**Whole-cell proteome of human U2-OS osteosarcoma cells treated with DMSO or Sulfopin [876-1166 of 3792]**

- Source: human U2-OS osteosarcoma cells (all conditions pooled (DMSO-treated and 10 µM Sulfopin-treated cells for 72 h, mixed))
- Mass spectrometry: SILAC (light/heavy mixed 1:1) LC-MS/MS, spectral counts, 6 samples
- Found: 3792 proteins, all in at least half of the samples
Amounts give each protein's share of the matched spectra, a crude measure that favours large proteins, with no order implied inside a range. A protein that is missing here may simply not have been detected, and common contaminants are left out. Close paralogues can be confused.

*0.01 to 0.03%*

| gene | protein id | description |
| --- | --- | --- |
| ABHD14B | Q96IU4 | Putative protein-lysine deacylase ABHD14B |
| ACAT2 | Q9BWD1 | Acetyl-CoA acetyltransferase, cytosolic |
| ACOT2/ACOT1 | P49753 | Acyl-coenzyme A thioesterase 2, mitochondrial |
| ACOT7 | O00154 | Cytosolic acyl coenzyme A thioester hydrolase |
| ACSL4 | O60488 | Long-chain-fatty-acid--CoA ligase 4 |
| ACTL6B/ACTL6A | O94805 | Actin-like protein 6B |
| ADRM1 | Q16186 | Proteasomal ubiquitin receptor ADRM1 |
| AHCYL1/AHCYL2 | O43865 | S-adenosylhomocysteine hydrolase-like protein 1 |
| AIP | O00170 | AH receptor-interacting protein |
| AMPD2 | Q01433 | AMP deaminase 2 |
| ANK2/AFG3L2 | Q01484 | Ankyrin-2 |
| ANKRD17 | O75179 | Ankyrin repeat domain-containing protein 17 |
| AP1M1/AP1M2 | Q9BXS5 | AP-1 complex subunit mu-1 |
| AP2M1 | Q96CW1 | AP-2 complex subunit mu |
| APRT | P07741 | Adenine phosphoribosyltransferase |
| ARL3 | P36405 | ADP-ribosylation factor-like protein 3 |
| ARPC2 | O15144 | Actin-related protein 2/3 complex subunit 2 |
| ATP1B1 | P05026 | Sodium/potassium-transporting ATPase subunit beta-1 |
| ATP1B3 | P54709 | Sodium/potassium-transporting ATPase subunit beta-3 |
| ATP5F1C | P36542 | ATP synthase F(1) complex subunit gamma, mitochondrial |
| ATP5PB | P24539 | ATP synthase peripheral stalk subunit b, mitochondrial |
| ATP6V1C1 | P21283 | V-type proton ATPase subunit C 1 |
| ATXN10 | Q9UBB4 | Ataxin-10 |
| BAIAP2 | Q9UQB8 | BAR/IMD domain-containing adapter protein 2 |
| BCCIP | Q9P287 | BRCA2 and CDKN1A-interacting protein |
| BLMH | Q13867 | Bleomycin hydrolase |
| BLVRA | P53004 | Biliverdin reductase A |
| BRAT1 | Q6PJG6 | Integrator complex assembly factor BRAT1 |
| BYSL | Q13895 | Bystin |
| CALB1/CALB2 | P05937 | Calbindin |
| CAT | P04040 | Catalase |
| CBX1 | P83916 | Chromobox protein homolog 1 |
| CBX3 | Q13185 | Chromobox protein homolog 3 |
| CCAR1 | Q8IX12 | Cell division cycle and apoptosis regulator protein 1 |
| CCNB1 | P14635 | G2/mitotic-specific cyclin-B1 |
| CD2AP | Q9Y5K6 | CD2-associated protein |
| CD81 | P60033 | CD81 antigen |
| CDK2/CDK3 | P24941 | Cyclin-dependent kinase 2 |
| CEBPZ | Q03701 | CCAAT/enhancer-binding protein zeta |
| CFL2 | Q9Y281 | Cofilin-2 |
| CMPK1 | P30085 | UMP-CMP kinase |
| CNBP | P62633 | CCHC-type zinc finger nucleic acid binding protein |
| CNN2 | Q99439 | Calponin-2 |
| COMMD4 | Q9H0A8 | COMM domain-containing protein 4 |
| COPS2 | P61201 | COP9 signalosome complex subunit 2 |
| COTL1 | Q14019 | Coactosin-like protein |
| CPOX | P36551 | Oxygen-dependent coproporphyrinogen-III oxidase, mitochondrial |
| CPSF1 | Q10570 | Cleavage and polyadenylation specificity factor subunit 1 |
| CRKL | P46109 | Crk-like protein |
| CRYZ | Q08257 | Quinone oxidoreductase |
| CSNK2A2 | P19784 | Casein kinase II subunit alpha' |
| CSNK2B | P67870 | Casein kinase II subunit beta |
| CSTF2/CSTF2T | P33240 | Cleavage stimulation factor subunit 2 |
| CSTF3 | Q12996 | Cleavage stimulation factor subunit 3 |
| CTSB | P07858 | Cathepsin B |
| CUL2 | Q13617 | Cullin-2 |
| CYB5B | O43169 | Cytochrome b5 type B |
| CYC1 | P08574 | Cytochrome c1, heme protein, mitochondrial |
| DBNL | Q9UJU6 | Drebrin-like protein |
| DDTL/DDT | A6NHG4 | D-dopachrome decarboxylase-like protein |
| DDX18 | Q9NVP1 | ATP-dependent RNA helicase DDX18 |
| DDX39A | O00148 | ATP-dependent RNA helicase DDX39A |
| DEK | P35659 | Protein DEK |
| DHX29 | Q7Z478 | ATP-dependent RNA helicase DHX29 |
| DLST | P36957 | Dihydrolipoyllysine-residue succinyltransferase component of 2-oxoglutarate dehydrogenase complex, mitochondrial |
| DNAAF5 | Q86Y56 | Dynein axonemal assembly factor 5 |
| DNAJA2 | O60884 | DnaJ homolog subfamily A member 2 |
| DNAJC9 | Q8WXX5 | DnaJ homolog subfamily C member 9 |
| EFHD2/EFHD1 | Q96C19 | EF-hand domain-containing protein D2 |
| EHD4 | Q9H223 | EH domain-containing protein 4 |
| EIF2B2 | P49770 | Translation initiation factor eIF2B subunit beta |
| EIF2B4 | Q9UI10 | Translation initiation factor eIF2B subunit delta |
| EIF3H | O15372 | Eukaryotic translation initiation factor 3 subunit H |
| EIF4A2 | Q14240 | Eukaryotic initiation factor 4A-II |
| EMC1 | Q8N766 | ER membrane protein complex subunit 1 |
| EMG1 | Q92979 | Ribosomal RNA small subunit methyltransferase NEP1 |
| ENAH/EVL | Q8N8S7 | Protein enabled homolog |
| EPHA2/EPHA4/EPHA6 | P29317 | Ephrin type-A receptor 2 |
| ERC1 | Q8IUD2 | ELKS/Rab6-interacting/CAST family member 1 |
| ERLIN1 | O75477 | Erlin-1 |
| ERP44 | Q9BS26 | Endoplasmic reticulum resident protein 44 |
| ETFA | P13804 | Electron transfer flavoprotein subunit alpha, mitochondrial |
| ETFB | P38117 | Electron transfer flavoprotein subunit beta |
| EZHIP | Q86X51 | EZH inhibitory protein |
| FAM120A2P/FAM120C/FAM120A | Q5T035 | Putative uncharacterized protein FAM120A2P |
| FANCI | Q9NVI1 | Fanconi anemia group I protein |
| FHL1 | Q13642 | Four and a half LIM domains protein 1 |
| FKBP1A | P62942 | Peptidyl-prolyl cis-trans isomerase FKBP1A |
| FLII | Q13045 | Protein flightless-1 homolog |
| FTO | Q9C0B1 | Alpha-ketoglutarate-dependent dioxygenase FTO |
| FUBP3 | Q96I24 | Far upstream element-binding protein 3 |
| GALNT2 | Q10471 | Polypeptide N-acetylgalactosaminyltransferase 2 |
| GCLC | P48506 | Glutamate--cysteine ligase catalytic subunit |
| GGH | Q92820 | Gamma-glutamyl hydrolase |
| GLG1 | Q92896 | Golgi apparatus protein 1 |
| GLO1 | Q04760 | Lactoylglutathione lyase |
| GLRX3 | O76003 | Glutaredoxin-3 |
| GNAL/GNAS | P38405 | Guanine nucleotide-binding protein G(olf) subunit alpha |
| GNL3 | Q9BVP2 | Guanine nucleotide-binding protein-like 3 |
| GPHN | Q9NQX3 | Gephyrin |
| GRB2 | P62993 | Growth factor receptor-bound protein 2 |
| GSN | P06396 | Gelsolin |
| GSS | P48637 | Glutathione synthetase |
| GTPBP4 | Q9BZE4 | GTP-binding protein 4 |
| H1-0 | P07305 | Histone H1.0 |
| H1-10 | Q92522 | Histone H1.10 |
| H1-5/H1-2 | P16401 | Histone H1.5 |
| HEBP1 | Q9NRV9 | Heme-binding protein 1 |
| HNRNPH2 | P55795 | Heterogeneous nuclear ribonucleoprotein H2 |
| IDH3B | O43837 | Isocitrate dehydrogenase [NAD] subunit beta, mitochondrial |
| ILK | Q13418 | Scaffold protein ILK |
| IPO11 | Q9UI26 | Importin-11 |
| IPO8 | O15397 | Importin-8 |
| IST1 | P53990 | IST1 homolog |
| ITPA | Q9BY32 | Inosine triphosphate pyrophosphatase |
| KIF23 | Q02241 | Kinesin-like protein KIF23 |
| KLC1/KLC3 | Q07866 | Kinesin light chain 1 |
| KRT87P/KRT86 | A6NCN2 | Putative keratin-87 protein |
| LANCL1 | O43813 | Glutathione S-transferase LANCL1 |
| LAS1L | Q9Y4W2 | Ribosomal biogenesis protein LAS1L |
| LASP1 | Q14847 | LIM and SH3 domain protein 1 |
| LBR | Q14739 | Delta(14)-sterol reductase LBR |
| LIG1 | P18858 | DNA ligase 1 |
| LIMS1/LIMS2 | P48059 | LIM and senescent cell antigen-like-containing domain protein 1 |
| LMAN2 | Q12907 | Vesicular integral-membrane protein VIP36 |
| LONP1 | P36776 | Lon protease homolog, mitochondrial |
| LPP | Q93052 | Lipoma-preferred partner |
| LUC7L2 | Q9Y383 | Putative RNA-binding protein Luc7-like 2 |
| LUC7L3 | O95232 | Luc7-like protein 3 |
| MAGOH | P61326 | Protein mago nashi homolog |
| MAP2K3/MAP2K6 | P46734 | Dual specificity mitogen-activated protein kinase kinase 3 |
| MAT2B | Q9NZL9 | Methionine adenosyltransferase 2 subunit beta |
| MCAM | P43121 | Cell surface glycoprotein MUC18 |
| ME2 | P23368 | NAD-dependent malic enzyme, mitochondrial |
| MEMO1 | Q9Y316 | Protein MEMO1 |
| METAP1 | P53582 | Methionine aminopeptidase 1 |
| MOGS | Q13724 | Mannosyl-oligosaccharide glucosidase |
| MOV10 | Q9HCE1 | Helicase MOV-10 |
| MT-CO2 | P00403 | Cytochrome c oxidase subunit 2 |
| MT2A/MT1G/MT1X/… | P02795 | Metallothionein-2 |
| MYG1 | Q9HB07 | MYG1 exonuclease |
| MYOF | Q9NZM1 | Myoferlin |
| NAE1 | Q13564 | NEDD8-activating enzyme E1 regulatory subunit |
| NCAPH | Q15003 | Condensin complex subunit 2 |
| NDC80 | O14777 | Kinetochore protein NDC80 homolog |
| NDUFV1 | P49821 | NADH dehydrogenase [ubiquinone] flavoprotein 1, mitochondrial |
| NFKB2 | Q00653 | Nuclear factor NF-kappa-B p100 subunit |
| NHERF1 | O14745 | Na(+)/H(+) exchange regulatory cofactor NHE-RF1 |
| NIBAN2 | Q96TA1 | Protein Niban 2 |
| NME7 | Q9Y5B8 | Nucleoside diphosphate kinase homolog 7 |
| NOC2L | Q9Y3T9 | Nucleolar complex protein 2 homolog |
| NOC3L | Q8WTT2 | Nucleolar complex protein 3 homolog |
| NOL6 | Q9H6R4 | Nucleolar protein 6 |
| NPC2 | P61916 | NPC intracellular cholesterol transporter 2 |
| NPLOC4 | Q8TAT6 | Nuclear protein localization protein 4 homolog |
| NQO1 | P15559 | NAD(P)H dehydrogenase [quinone] 1 |
| NUDCD1 | Q96RS6 | NudC domain-containing protein 1 |
| NUP107 | P57740 | Nuclear pore complex protein Nup107 |
| NUP50 | Q9UKX7 | Nuclear pore complex protein Nup50 |
| NUP98 | P52948 | Nuclear pore complex protein Nup98-Nup96 |
| NXF1 | Q9UBU9 | Nuclear RNA export factor 1 |
| OCIAD2 | Q56VL3 | OCIA domain-containing protein 2 |
| OGA | O60502 | Protein O-GlcNAcase |
| OGFR | Q9NZT2 | Opioid growth factor receptor |
| OGT | O15294 | UDP-N-acetylglucosamine--peptide N-acetylglucosaminyltransferase 110 kDa subunit |
| OPA1 | O60313 | Dynamin-like GTPase OPA1, mitochondrial |
| OXCT1/OXCT2 | P55809 | Succinyl-CoA:3-ketoacid coenzyme A transferase 1, mitochondrial |
| OXSR1 | O95747 | Serine/threonine-protein kinase OSR1 |
| PAFAH1B3 | Q15102 | Platelet-activating factor acetylhydrolase IB subunit alpha1 |
| PAIP1 | Q9H074 | Polyadenylate-binding protein-interacting protein 1 |
| PALLD | Q8WX93 | Palladin |
| PAPSS2 | O95340 | Bifunctional 3'-phosphoadenosine 5'-phosphosulfate synthase 2 |
| PDHA1/PDHA2 | P08559 | Pyruvate dehydrogenase E1 component subunit alpha, somatic form, mitochondrial |
| PGAM5 | Q96HS1 | Serine/threonine-protein phosphatase PGAM5, mitochondrial |
| PLCB3 | Q01970 | 1-phosphatidylinositol 4,5-bisphosphate phosphodiesterase beta-3 |
| PLPBP | O94903 | Pyridoxal phosphate homeostasis protein |
| PLXNB2/PLXNC1 | O15031 | Plexin-B2 |
| PMPCA | Q10713 | Mitochondrial-processing peptidase subunit alpha |
| PNN | Q9H307 | Pinin |
| POLD1 | P28340 | DNA polymerase delta catalytic subunit |
| POLDIP3 | Q9BY77 | Polymerase delta-interacting protein 3 |
| PPIF | P30405 | Peptidyl-prolyl cis-trans isomerase F, mitochondrial |
| PPP2R1B | P30154 | Serine/threonine-protein phosphatase 2A 65 kDa regulatory subunit A beta isoform |
| PPP2R2A/PPP2R2B/PPP2R2D/… | P63151 | Serine/threonine-protein phosphatase 2A 55 kDa regulatory subunit B alpha isoform |
| PPP2R5D | Q14738 | Serine/threonine-protein phosphatase 2A 56 kDa regulatory subunit delta isoform |
| PPT1 | P50897 | Palmitoyl-protein thioesterase 1 |
| PRIM1 | P49642 | DNA primase small subunit |
| PRKAA2/PRKAA1 | P54646 | 5'-AMP-activated protein kinase catalytic subunit alpha-2 |
| PRPF6 | O94906 | Pre-mRNA-processing factor 6 |
| PRRC2C | Q9Y520 | Protein PRRC2C |
| PSAT1 | Q9Y617 | Phosphoserine aminotransferase |
| PSIP1 | O75475 | PC4 and SFRS1-interacting protein |
| PSMA3 | P25788 | Proteasome subunit alpha type-3 |
| PSMB2 | P49721 | Proteasome subunit beta type-2 |
| PSMB7 | Q99436 | Proteasome subunit beta type-7 |
| PSMD7 | P51665 | 26S proteasome non-ATPase regulatory subunit 7 |
| PTPN11 | Q06124 | Tyrosine-protein phosphatase non-receptor type 11 |
| PTPN23 | Q9H3S7 | Tyrosine-protein phosphatase non-receptor type 23 |
| PTRH2 | Q9Y3E5 | Peptidyl-tRNA hydrolase 2, mitochondrial |
| PXN | P49023 | Paxillin |
| PYCR1 | P32322 | Pyrroline-5-carboxylate reductase 1, mitochondrial |
| PYGB | P11216 | Glycogen phosphorylase, brain form |
| QDPR | P09417 | Dihydropteridine reductase |
| RAB14 | P61106 | Ras-related protein Rab-14 |
| RAB18 | Q9NP72 | Ras-related protein Rab-18 |
| RAB1C/RAB1B | Q92928 | Putative Ras-related protein Rab-1C |
| RAB5C | P51148 | Ras-related protein Rab-5C |
| RAC3/RAC1 | P60763 | Ras-related C3 botulinum toxin substrate 3 |
| RAD23B | P54727 | UV excision repair protein RAD23 homolog B |
| RAD50 | Q92878 | DNA repair protein RAD50 |
| RALY | Q9UKM9 | RNA-binding protein Raly |
| RAP1A | P62834 | Ras-related protein Rap-1A |
| RBM10 | P98175 | RNA-binding protein 10 |
| RBM4 | Q9BWF3 | RNA-binding protein 4 |
| RDH11 | Q8TC12 | Retinol dehydrogenase 11 |
| ROCK2 | O75116 | Rho-associated protein kinase 2 |
| RPL19 | P84098 | Large ribosomal subunit protein eL19 |
| RPL22 | P35268 | Large ribosomal subunit protein eL22 |
| RPL23A | P62750 | Large ribosomal subunit protein uL23 |
| RPL27A | P46776 | Large ribosomal subunit protein uL15 |
| RPL37AP8/RPL37A | A6NKH3 | Putative ribosomal protein eL43-like |
| RPRD1B | Q9NQG5 | Regulation of nuclear pre-mRNA domain-containing protein 1B |
| RPS19 | P39019 | Small ribosomal subunit protein eS19 |
| RRP1B | Q14684 | Ribosomal RNA processing protein 1 homolog B |
| RRP9 | O43818 | U3 small nucleolar RNA-interacting protein 2 |
| S100A10 | P60903 | Protein S100-A10 |
| SAE1 | Q9UBE0 | SUMO-activating enzyme subunit 1 |
| SAR1A | Q9NR31 | Small COPII coat GTPase SAR1A |
| SART3 | Q15020 | Spliceosome associated factor 3, U4/U6 recycling protein |
| SBDS | Q9Y3A5 | Ribosome maturation protein SBDS |
| SCRN1 | Q12765 | Secernin-1 |
| SEC13 | P55735 | Protein SEC13 homolog |
| SEC23B | Q15437 | Protein transport protein Sec23B |
| SEH1L | Q96EE3 | Nucleoporin SEH1 |
| SEPTIN10 | Q9P0V9 | Septin-10 |
| SH3GL1/SH3GL2 | Q99961 | Endophilin-A2 |
| SIN3A | Q96ST3 | Paired amphipathic helix protein Sin3a |
| SLC1A5 | Q15758 | Neutral amino acid transporter B(0) |
| SLC25A24 | Q6NUK1 | Mitochondrial adenyl nucleotide antiporter SLC25A24 |
| SMARCD3/SMARCD2/SMARCD1 | Q6STE5 | SWI/SNF-related matrix-associated actin-dependent regulator of chromatin subfamily D member 3 |
| SNRPA1 | P09661 | U2 small nuclear ribonucleoprotein A' |
| SNRPB/SNRPN | P14678 | Small nuclear ribonucleoprotein-associated proteins B and B' |
| SNRPF | P62306 | Small nuclear ribonucleoprotein F |
| SNX2 | O60749 | Sorting nexin-2 |
| SNX8 | Q9Y5X2 | Sorting nexin-8 |
| SPAG5 | Q96R06 | Sperm-associated antigen 5 |
| SPR | P35270 | Sepiapterin reductase |
| SRI | P30626 | Sorcin |
| SRPRA | P08240 | Signal recognition particle receptor subunit alpha |
| SRSF3 | P84103 | Serine/arginine-rich splicing factor 3 |
| SRSF6 | Q13247 | Serine/arginine-rich splicing factor 6 |
| SRSF7 | Q16629 | Serine/arginine-rich splicing factor 7 |
| SSBP1 | Q04837 | Single-stranded DNA-binding protein, mitochondrial |
| STT3A | P46977 | Dolichyl-diphosphooligosaccharide--protein glycosyltransferase subunit STT3A |
| SURF4 | O15260 | Surfeit locus protein 4 |
| SYMPK | Q92797 | Symplekin |
| TBCB | Q99426 | Tubulin-folding cofactor B |
| TCEA1/TCEA2 | P23193 | Transcription elongation factor A protein 1 |
| TIMM44 | O43615 | Mitochondrial import inner membrane translocase subunit TIM44 |
| TJP2 | Q9UDY2 | Tight junction protein 2 |
| TNKS1BP1 | Q9C0C2 | 182 kDa tankyrase-1-binding protein |
| TNPO3 | Q9Y5L0 | Transportin-3 |
| TOM1 | O60784 | Target of Myb1 membrane trafficking protein |
| TOP2B | Q02880 | DNA topoisomerase 2-beta |
| TP53BP1 | Q12888 | TP53-binding protein 1 |
| TRIP10 | Q15642 | Cdc42-interacting protein 4 |
| TRIP13 | Q15645 | Pachytene checkpoint protein 2 homolog |
| TRIP6 | Q15654 | Thyroid receptor-interacting protein 6 |
| TRMT10C | Q7L0Y3 | tRNA methyltransferase 10 homolog C |
| TSN | Q15631 | Translin |
| TSNAX | Q99598 | Translin-associated protein X |
| TTLL12 | Q14166 | Tubulin--tyrosine ligase-like protein 12 |
| TWF1 | Q12792 | Twinfilin-1 |
| TXLNA | P40222 | Alpha-taxilin |
| TXNL1 | O43396 | Thioredoxin-like protein 1 |
| U2AF1/U2AF1L4 | Q01081 | Splicing factor U2AF 35 kDa subunit |
| UBA2 | Q9UBT2 | SUMO-activating enzyme subunit 2 |
| UBA3 | Q8TBC4 | NEDD8-activating enzyme E1 catalytic subunit |
| UBE2N/UBE2NL | P61088 | Ubiquitin-conjugating enzyme E2 N |
| UBE2O | Q9C0C9 | (E3-independent) E2 ubiquitin-conjugating enzyme |
| UHRF2/UHRF1 | Q96PU4 | E3 ubiquitin-protein ligase UHRF2 |
| UMPS | P11172 | Uridine 5'-monophosphate synthase |
| UQCRFS1P1/UQCRFS1 | P0C7P4 | Putative cytochrome b-c1 complex subunit Rieske-like protein 1 |
| UROD | P06132 | Uroporphyrinogen decarboxylase |
| USP15 | Q9Y4E8 | Ubiquitin carboxyl-terminal hydrolase 15 |
| VAPB | O95292 | Vesicle-associated membrane protein-associated protein B/C |
| VASP | P50552 | Vasodilator-stimulated phosphoprotein |
| VPS26A | O75436 | Vacuolar protein sorting-associated protein 26A |
| YES1 | P07947 | Tyrosine-protein kinase Yes |
| ZNF638 | Q14966 | Zinc finger protein 638 |
| ZW10 | O43264 | Centromere/kinetochore protein zw10 homolog |